Protein content of acute mouse striatum slices (1 to 355 of 5690)

Coronal slices through the striatum were cut from adult mouse brains and frozen straight away, with no incubation. Whole-tissue lysates were analysed by label-free data-independent acquisition mass spectrometry. The striatum is the main target of midbrain dopaminergic axons and is made up mostly of medium spiny neurons, glia and myelinated fibre bundles.

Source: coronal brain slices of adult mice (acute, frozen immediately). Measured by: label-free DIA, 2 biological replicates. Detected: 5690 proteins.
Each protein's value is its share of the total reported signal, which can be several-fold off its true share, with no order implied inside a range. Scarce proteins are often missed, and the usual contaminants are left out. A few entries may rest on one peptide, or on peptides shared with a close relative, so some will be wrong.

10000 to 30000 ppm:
Actb; Atp1a2; Plp1; Tuba1b; Tubb4b.

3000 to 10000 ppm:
Aco2; Aldoa; Atp1b1; Atp5f1a; Atp5f1b; Calm1/Calm2/Calm3; Cfl1; Ckb; Cox4i1; Cox5b; Cox6b1.
Dpysl2; Eno1; Gapdh; Gnao1; Gnb1; Got2; H2bc4/H2bc3/H2bc7/…; H4c1; Hsp90ab1; Hspa8; Mbp.
Mdh2; Pkm; Slc25a4; Slc25a5; Sncb; Stxbp1; Syn1; Tmsb4x; Tuba1c; Tuba4a; Tubb2b.
Tubb5; Tubb6; Uchl1; Vdac1; Ywhab; Ywhaz.

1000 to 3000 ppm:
Abat; Acta1; Acta2; Actg1; Actn1; Aldoc; Amph; Ap2b1; Ap2m1; Arf1/Arf3; As3mt; Atp1a1; Atp1a3; Atp2a2; Atp5f1c; Atp5if1; Atp5mc1/Atp5mc2/Atp5mc3; Atp5me; Atp5mf; Atp5pb; Atp5pd; Atp5po; Atp6v0a1; Atp6v0d1; Atp6v1a.
Atp6v1b2; Atp6v1e1; Basp1; Camk2a; Camk2b; Cend1; Ckmt1; Clta; Cltc; Cnp; Cox5a; Cox6c; Cox7a2; Crmp1; Cs; Cyc1; Cycs; Dlat; Dld; Dlst; Dnm1; Eef1a2; Eno2; Eno3; Gdi1.
Gdi2; Glul; Gnb2; Gng7; Got1; Gpi; Gpm6a; H1-3; H2ax; Hbb-b2; Hk1; Hnrnpa2b1; Hpca; Hsd17b10; Hspa1a; Hspd1; Hspe1; Idh3a; Ina; Ldha; Ldhb; Ly6h; Map1a; Map6; Mapt.
Marcks; Mdh1; Mif; Mog; Mtco2; Ncam1; Ndufa4; Ndufs1; Nefl; Nefm; Nme2; Nrgn; Nsf; Pacsin1; Pcp4; Pdha1; Pdhb; Pebp1; Pgam1; Pgam2; Pgk1; Ppia; Ppie; Ppp1r1b; Ppp2ca.
Ppp2r1a; Ppp3ca; Ppp3cb; Ppp3r1; Prdx5; Prdx6; Psap; Rab3a; Rac3; Rps27a; Septin5; Septin7; Sfxn3; Sh3gl1; Sirt2; Slc1a2; Slc25a12; Slc25a3; Snap25; Snca; Sod1; Sptan1; Stx1b; Sucla2; Syn2.
Syngr3; Syp; Syt1; Thy1; Tpi1; Tpm3; Tppp; Tuba3a; Tubb2a; Tubb3; Tubb4a; Uqcrc1; Uqcrfs1; Uqcrq; Vamp2; Vdac2; Vsnl1; Ywhae; Ywhag.

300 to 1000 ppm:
Acot7; Actr1a; Actr3; Add1; Ak1; Aldh5a1; Ap2a2; Apoo; Arhgdia; Arpc1a; Arpc4; Atg4b; Atp1b2; Atp2b1; Atp2b2; Atp5f1d; Atp5mg; Atp5pf; Atp6v1g2.
Bcan; C1qbp; Ca2; Cadm2; Cadm3; Calb1; Camkv; Capzb; Cbr1; Cisd1; Cltb; Cntn1; Cplx2; Crym; Cyfip1; Dbi; Ddhd2; Dhrs1; Dnajc11.
Dnm3; Dstn; Eif4h; Exoc3; Fabp3; Fkbp1a; Fscn1; Gap43; Gatd3; Gda; Glo1; Gls; Glud1; Gnai2; Gng12; Gng2; Gpd2; Gpm6b; Gstm1.
Gstm5; Gstm7; Gstp1; H1-4; Hadhb; Hba; Hebp1; Hint1; Hnrnpa3; Hnrnpd; Hpcal4; Hsp90aa1; Hspa9; Immt; Lsamp; Mal2; Map1b; Map1lc3b; Map2.
Map2k1; Mapk1; Mapre3; Mtatp8; Myh10; Napg; Naxe; Ncan; Ncdn; Ndrg2; Ndufb10; Ndufs7; Ndufs8; Ndufv1; Ndufv2; Necap1; Nipsnap1; Nptn; Ntm.
Ogdh; Omg; Oxct1; Palm; Park7; Pcsk1n; Pde1b; Pdia3; Pfkm; Pfn2; Pgrmc1; Phb2; Phyhip; Pmpcb; Ppa1; Ppp1r7; Prdx1; Prdx2; Prdx3.
Prkar2b; Prkcb; Prrt2; Rab11b; Rab3d; Ran; Rhoa; Rhob; Rtn1; Rtn3; Scamp5; Scrn1; Sdha; Sdhb; Sepsecs; Septin6; Sh3gl2; Slc17a6; Slc17a7.
Slc1a3; Slc25a11; Slc25a13; Slc25a18; Slc3a2; Slc8a2; Snap91; Sod2; Sptbn1; Stip1; Stmn1; Suclg1; Sv2a; Sv2b; Syngr1; Tagln3; Tenm2; Tkt; Tnr.
Tomm70; Txn; Uba1; Ube2n; Ube2v1; Uqcrb; Uqcrc2; Uqcrh; Usp5; Vcp; Vdac3; Vim; Wdr1; Ywhah; Ywhaq.

Cytoskeletal proteins, glycolytic enzymes and mitochondrial respiratory proteins rank near the top, as expected for brain tissue. So do the myelin proteins PLP1, MBP and CNP, which come from the white-matter bundles that run through the striatum.